Title: GlcCer 42:2;O2

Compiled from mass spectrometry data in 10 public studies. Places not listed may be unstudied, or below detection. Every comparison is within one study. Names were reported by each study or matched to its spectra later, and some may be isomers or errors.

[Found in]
  blood plasma (Homo sapiens) [4 studies]
  MDA-MB-468 cells (Homo sapiens) [1 study]
  SKOV3IP1 cells (Homo sapiens) [1 study]
  K562 cells (Homo sapiens) [1 study]
  liver (Homo sapiens) [1 study]
  blood serum (Mus musculus) [1 study]
  blood serum (Mus musculus with Toxoplasma gondii) [1 study]
  heart (Mus musculus) [1 study]

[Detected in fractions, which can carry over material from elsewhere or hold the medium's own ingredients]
  blood plasma, HDL (Homo sapiens) [1 study]

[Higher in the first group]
  R92W-TnT mutant vs control — hearts of mice — 1.9-fold (n=8)
  1000 nM methotrexate (24 h) vs vehicle — human K562 cells — 1.5-fold (n=10)